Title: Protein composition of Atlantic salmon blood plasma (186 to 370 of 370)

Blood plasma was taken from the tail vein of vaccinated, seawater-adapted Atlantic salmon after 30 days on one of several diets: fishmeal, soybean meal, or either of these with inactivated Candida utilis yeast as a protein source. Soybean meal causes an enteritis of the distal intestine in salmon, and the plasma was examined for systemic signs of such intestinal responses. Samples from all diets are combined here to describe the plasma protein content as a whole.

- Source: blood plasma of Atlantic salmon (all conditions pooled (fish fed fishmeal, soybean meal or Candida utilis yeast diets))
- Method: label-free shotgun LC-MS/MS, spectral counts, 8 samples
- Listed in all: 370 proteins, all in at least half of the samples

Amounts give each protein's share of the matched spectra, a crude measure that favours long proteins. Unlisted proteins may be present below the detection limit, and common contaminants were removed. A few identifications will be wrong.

- vtnb Vitronectin b isoform X1 [A0ABM3EP01] | 0.07%
- gpx4a phospholipid-hydroperoxide glutathione peroxidase [A0A1S3MM00] | 0.07%
- LOC106581124 Uncharacterized protein isoform X1 [A0ABM3DIW4] | 0.069%
- LOC106592278 Basement membrane-specific heparan sulfate proteoglycan core protein [A0ABM3CJF6] | 0.068%
- CBPN Carboxypeptidase E [B5X1N1] | 0.066%
- LOC106612876 Periostin isoform X1 [A0A1S3T049] | 0.066%
- LOC106604501 Ribonuclease-like 3 [A0A1S3RS25] | 0.066%
- APOF Apolipoprotein F [B5X1J5] | 0.065%
- LOC100194644 Phosphoglycerate mutase [B5DGT9] | 0.064%
- LOC106597314 Lectin [A0A1S3QVR5] | 0.064%
- LOC106578982 Plasma retinol-binding protein II [A0A1S3NEB8] | 0.063%
- ckm2 creatine kinase [B5DGP0] | 0.061%
- B2MG Beta-2-microglobulin [B5XE24] | 0.061%
- C1QB Complement C1q subcomponent subunit B [C0HBS7] | 0.061%
- pros1 Vitamin K-dependent protein S [A0ABM3D9X1] | 0.061%
- LOC106577510 chitinase [A0A1S3N6L1] | 0.059%
- CLUS Clusterin [C0H9Y2] | 0.059%
- gapdh Glyceraldehyde-3-phosphate dehydrogenase [Q2A665] | 0.057%
- LOC106613935 Kininogen-1 [A0A1S3T6N2] | 0.057%
- LOC106574315 Carboxypeptidase B2 [A0A1S3MQX7] | 0.057%
- LOC100380644 calcium/calmodulin-dependent protein kinase [A0A1S3SCI3] | 0.057%
- LOC106612582 Vitamin K-dependent protein S isoform X1 [A0A1S3SYC9] | 0.054%
- LOC106600933 Heme-binding protein 2 [A0A1S3R7V2] | 0.054%
- CO8G Complement component C8 gamma chain [C0H7N5] | 0.053%
- f9a Coagulation factor IX [A0A1S3STQ4] | 0.053%
- FA9 Coagulation factor IX [C0HAI5] | 0.052%
- LOC100380685 Ectonucleotide pyrophosphatase/phosphodiesterase family member 2 isoform X1 [A0A1S3M2P8] | 0.052%
- col6a1 Collagen alpha-1(VI) chain [A0ABM3EGZ3] | 0.052%
- A0A1S3S5Z9 Hemoglobin subunit beta-1 | 0.051%
- LOC106569653 Receptor-type tyrosine-protein phosphatase F [A0ABM3CV27] | 0.05%
- LOC106604696 Saxitoxin and tetrodotoxin-binding protein 2 [A0A1S3RTD1] | 0.048%
- LOC106570233 Collagen alpha-1(XXII) chain isoform X1 [A0A1S3M3L4] | 0.048%
- LOC106596263 Protein Z-dependent protease inhibitor isoform X1 [A0A1S3QUH2] | 0.048%
- LOC106598299 Vascular cell adhesion protein 1 isoform X1 [A0A1S3QXK6] | 0.048%
- lysG Lysozyme g [A6PZ97] | 0.048%
- CATD Cathepsin D [B5X234] | 0.048%
- ly97.3 CD59 glycoprotein [A0A1S3QTX5] | 0.046%
- GRP78 Endoplasmic reticulum chaperone BIP [B5X397] | 0.046%
- LOC123743150 trypsin [A0ABM3EUB5] | 0.046%
- LOC106613828 Cysteine-rich motor neuron 1 protein [A0A1S3T5U8] | 0.046%
- LOC106588577 Type-4 ice-structuring protein-like [A0A1S3PZQ9] | 0.045%
- LOC106597563 Complement C1q subcomponent subunit B [A0A1S3QRS8] | 0.044%
- lcn15 Lipocalin-15 [A0A1S3PHD4] | 0.044%
- LOC106587268 Cadherin-1 [A0A1S3PUT7] | 0.044%
- si:ch211-284e20.8 Fetuin-B isoform X1 [A0A1S3KKG9] | 0.042%
- Q91482 Parvalbumin beta 1 | 0.042%
- CNDP1 Beta-Ala-His dipeptidase [B5X118] | 0.042%
- LOC106605721 trypsin [A0ABM3EUG9] | 0.042%
- selenop2 Selenoprotein Pb [A0A1S3LYL7] | 0.041%
- LOC106603572 Alpha-2-antiplasmin-like [A0A1S3RM62] | 0.04%
- NDKA Nucleoside diphosphate kinase [B5XCJ8] | 0.039%
- LOC106601034 Complement C1q-like protein 2 isoform X1 [A0A1S3R8C1] | 0.039%
- LOC106600852 Collagen alpha-1(I) chain [A0A1S3R8F9] | 0.039%
- LOC123725508 Histone H3-like [A0ABM3CL76] | 0.039%
- si:ch211-194m7.8 Olfactomedin-4 [A0A1S3KM81] | 0.039%
- fgl1 Fibrinogen-like protein 1 [A0A1S3SVF8] | 0.039%
- LOC106571128 Apolipoprotein M [A0A1S3M8M8] | 0.037%
- LOC106612935 Alpha-2-antiplasmin isoform X1 [A0A1S3T0F6] | 0.037%
- LOC106588939 Collagen alpha-2(I) chain isoform X1 [A0A1S3Q205] | 0.037%
- LOC123727780 Apolipoprotein M [A0ABM3D219] | 0.037%
- EPD Ependymin [B9ELZ0] | 0.036%
- fn1a Fibronectin [A0ABM3DPW9] | 0.035%
- spp2 Secreted phosphoprotein 24 [Q710A1] | 0.035%
- apom Apolipoprotein M [A0A1S3NZG5] | 0.035%
- LOC106591053 Microfibril-associated glycoprotein 4-like isoform X1 [A0A1S3QCJ5] | 0.035%
- selenop Selenoprotein Pa isoform X1 [A0ABM3DW32] | 0.035%
- CAP1 Adenylyl cyclase-associated protein [B5X2E1] | 0.034%
- LYSC2 lysozyme [B5XA65] | 0.033%
- H2AX Histone H2A [B5X5B2] | 0.032%
- LOC100136539 Glycerol-3-phosphate dehydrogenase [Q98SJ9] | 0.032%
- LOC106597357 Complement C3 [A0ABM3ETG5] | 0.031%
- LOC100136426 Vitellogenin [A0A1S3P927] | 0.03%
- TCO2 Transcobalamin-2 [B5X3C2] | 0.03%
- LOC106613533 Galectin-3-binding protein A [A0A1S3T456] | 0.03%
- LOC106599177 Complement factor H [A0A1S3R0V0] | 0.03%
- LOC106573099 Actin, alpha cardiac muscle 1-like [A0A1S3MJL1] | 0.03%
- LOC106573648 Olfactomedin-4 [A0A1S3MMF4] | 0.03%
- LOC106578760 Microfibril-associated glycoprotein 4-like [A0ABM3DGD2] | 0.03%
- AJL2 Lactose-binding lectin l-2 [Q800Z5] | 0.029%
- si:ch211-262h13.5 Fetuin-B [A0A1S3KKB4] | 0.028%
- LOC106587258 Cadherin-15 [A0A1S3PTJ3] | 0.028%
- c7b Complement component C7 [A0A1S3LH18] | 0.028%
- cof2 Cofilin-2 [M4V3K3] | 0.028%
- LOC106573026 Ectonucleotide pyrophosphatase/phosphodiesterase family member 2 isoform X1 [A0ABM3EW22] | 0.028%
- LOC106566001 Hepatocyte growth factor-like protein isoform X1 [A0A1S3LE48] | 0.028%
- LOC106567090 Tubulin alpha chain [A0A1S3LLQ8] | 0.028%
- A0ABM3E089 Transaldolase | 0.028%
- eef1a1l3 Elongation factor 1-alpha [A0A1S3Q8N4] | 0.028%
- LOC106570071 Tetranectin [A0A1S3M3A1] | 0.028%
- LOC106564367 Aspartate aminotransferase [A0ABM3CJZ4] | 0.028%
- LOC123725501 Histone H2B [A0ABM3CL84] | 0.028%
- CAHZ Carbonic anhydrase [B5X3I8] | 0.027%
- prozb Vitamin K-dependent protein Z [A0A1S3MXU2] | 0.026%
- LOC106574661 Coagulation factor VII [A0A1S3MTM9] | 0.026%
- il-1racp Interleukin 1 receptor accessory protein [Q70YG5] | 0.026%
- LOC106603571 Pigment epithelium-derived factor [A0A1S3RKU6] | 0.026%
- LOC123730898 Biotinidase-like [A0ABM3E298] | 0.024%
- LOC106586061 Collagen alpha-3(VI) chain isoform X1 [A0ABM3DYG7] | 0.024%
- LOC106613249 Pentraxin-related protein PTX3 [A0A1S3T2H8] | 0.024%
- LOC106595424 Vascular cell adhesion protein 1-like isoform X1 [A0ABM3CJ42] | 0.024%
- TYB12 Thymosin beta [B9EPL4] | 0.024%
- LOC106565309 chitinase [A0A1S3LA77] | 0.024%
- EPD1 Ependymin-1 [B5X8W5] | 0.024%
- endouc Uridylate-specific endoribonuclease [A0A1S3KQ48] | 0.022%
- LOC106561308 CD44 antigen [A0A1S3KPF0] | 0.022%
- LOC106580821 Transgelin [A0A1S3NRC6] | 0.022%
- LOC106587288 Cadherin-11-like [A0A1S3PTM2] | 0.022%
- f7 Coagulation factor VII [A0A1S3MXD2] | 0.022%
- ppia1 Peptidyl-prolyl cis-trans isomerase [B5DG94] | 0.022%
- LIPO Lipocalin [B5X6W0] | 0.022%
- LOC106590128 Plexin domain-containing protein 2 isoform X1 [A0A1S3Q8A9] | 0.022%
- Q91469 Alpha-globin | 0.022%
- B2m Beta-2-microglobulin [Q9DG62] | 0.021%
- tgfbi Transforming growth factor-beta-induced protein ig-h3 [A0A1S2X0R2] | 0.021%
- serpina10a Serpin peptidase inhibitor, clade A (Alpha-1 antiproteinase, antitrypsin), member 10a [A0A1S3MC75] | 0.02%
- RETB1 Plasma retinol-binding protein II [B5XB78] | 0.02%
- bhmt Betaine--homocysteine S-methyltransferase 1 [A0A1S3LST5] | 0.02%
- proza Coagulation factor X [A0ABM3EXT5] | 0.02%
- LOC106587700 Uncharacterized protein LOC106587700 [A0A1S3PVP1] | 0.02%
- LOC106584872 EGF-containing fibulin-like extracellular matrix protein 1 isoform X1 [A0A1S3PEA9] | 0.02%
- LOC106601095 Insulin-like growth factor-binding protein complex acid labile subunit [A0A1S3R9S0] | 0.02%
- LOC106577499 Apolipoprotein A-I [A0A1S3N6U9] | 0.02%
- LG3BP Galectin-3-binding protein [B5X3W8] | 0.02%
- epd2 Ependymin-2 [P28772] | 0.02%
- LOC106568354 Thrombospondin-4-B [A0ABM3CPI8] | 0.02%
- s10ag Protein S100-A16-like [M4V3J1] | 0.02%
- LOC106575194 Phospholipase A2 inhibitor 31 kDa subunit [A0A1S3MUZ7] | 0.02%
- LOC123723740 Apolipoprotein B-100 [A0A1S3M8S7] | 0.019%
- meltf Serotransferrin [A0A1S3KL73] | 0.018%
- LOC106599027 Complement C1q-like protein 2 isoform X1 [A0A1S3QZW3] | 0.017%
- chia.1 chitinase [A0A1S3P6P2] | 0.017%
- LOC106581008 Periostin isoform X1 [A0A1S3NRT7] | 0.017%
- LOC106590025 Integrin beta [A0A1S3Q7U7] | 0.015%
- LOC106593196 Myosin heavy chain, fast skeletal muscle-like [A0ABM3E517] | 0.015%
- LOC106591788 Cartilage acidic protein 1 isoform X1 [A0A1S3QEX0] | 0.015%
- pygma Alpha-1,4 glucan phosphorylase [A0A1S3L2W8] | 0.015%
- slc25a4 ADP/ATP translocase [B5DGZ1] | 0.015%
- LOC106578953 Multiple inositol polyphosphate phosphatase 1 [A0A1S3NE73] | 0.015%
- LOC106586483 Plastin-2 [A0A1S3PNW8] | 0.015%
- LOC106581666 Collagen alpha-3(VI) chain isoform X1 [A0A1S3NVS2] | 0.015%
- ckm3 creatine kinase [B5DGP2] | 0.015%
- hsp90 beta Heat shock protein 90-beta 1 [Q9W6K6] | 0.015%
- LOC123726114 Secreted protein [A0ABM3CPU3] | 0.013%
- oit3 Oncoprotein-induced transcript 3 protein [A0ABM3DHJ1] | 0.013%
- TIMP2 Metalloproteinase inhibitor 2 [B5XCZ1] | 0.013%
- LOC100194623 Fructose-bisphosphate aldolase [A0A1S2X3Z6] | 0.013%
- olfml3b Olfactomedin-like protein 3A [A0A1S3LAK8] | 0.013%
- apoda.1 Apolipoprotein D [A0A1S3QZH9] | 0.013%
- LOC106563105 Complement C1q-like protein 2 [A0A1S3KZ01] | 0.013%
- LOC106607816 Clusterin [A0A1S3S8J7] | 0.013%
- LOC123741583 C-type lectin domain family 4 member M isoform X1 [A0ABM3EGV6] | 0.013%
- LOC106589948 Uncharacterized protein isoform X1 [A0A1S3Q909] | 0.013%
- ptgdsa Neutrophil gelatinase-associated lipocalin isoform X1 [A0A1S3KR13] | 0.013%
- LOC106574536 Radixin isoform X1 [A0A1S3MS89] | 0.013%
- LOC106571395 Cation-independent mannose-6-phosphate receptor isoform X1 [A0A1S3M9P5] | 0.013%
- LOC106564857 Malate dehydrogenase [A0A1S3L755] | 0.013%
- gdf-8 Growth/differentiation factor 8 [Q90W17] | 0.013%
- LOC106566444 Perforin-1-like [A0A1S3LHF2] | 0.013%
- LOC100194622 Adenylate kinase isoenzyme 1 [A0ABM3FAL5] | 0.013%
- Q91480 Apolipoprotein B | 0.011%
- ldha L-lactate dehydrogenase [B5DG39] | 0.011%
- P35032 Trypsin-2 | 0.011%
- LOC123741599 Retinoic acid receptor responder protein 2 [A0ABM3EH65] | 0.011%
- LOC106575662 Uncharacterized protein isoform X1 [A0A1S3MX36] | 0.011%
- TETN Tetranectin [B5X8P7] | 0.011%
- LOC106590208 Carbonic anhydrase [A0A1S3Q8Z2] | 0.011%
- LOC106568506 Dorsalin-1 [A0A1S3LUZ4] | 0.009%
- LOC106586767 Titin homolog [A0A1S3PQA1] | 0.0088%
- THIO Thioredoxin [B9EPZ9] | 0.0088%
- ebi3 Interleukin-27 subunit beta [A0A1S3MRX5] | 0.0088%
- SPON2 Spondin-2 [B5X2X5] | 0.0088%
- s100 S100 calcium binding protein [Q0KFS2] | 0.0087%
- mep1a.2 Meprin A subunit [A0A1S3MAL5] | 0.0087%
- LOC123728780 Profilin [A0ABM3DFU5] | 0.0087%
- LOC106573639 Phosphatidylcholine-sterol acyltransferase [A0A1S3MNF3] | 0.0086%
- LOC106573503 Tropomyosin alpha-1 chain isoform X7 [A0ABM3D2Q8] | 0.0086%
- LOC106566534 Complement C1q-like protein 4 [A0A1S3LGM9] | 0.0066%
- ETFA Electron transfer flavoprotein subunit alpha [B5X7Q6] | 0.0066%
- LOC106582073 Phospholipase A1 member A [A0ABM3DP81] | 0.0066%
- ARF1 ADP-ribosylation factor [B5X3Q1] | 0.0066%
- LOC106566127 Inhibin beta B chain [A0A1S3LER5] | 0.0065%
- LOC106598884 Hemicentin-1-like [A0ABM3EE95] | 0.0065%
- LOC106610795 Glutaminyl-peptide cyclotransferase [A0A1S3SNE3] | 0.0065%
- PPIA Peptidyl-prolyl cis-trans isomerase [B9EPT4] | 0.0064%
- P84408 Histone H1 | 0.0064%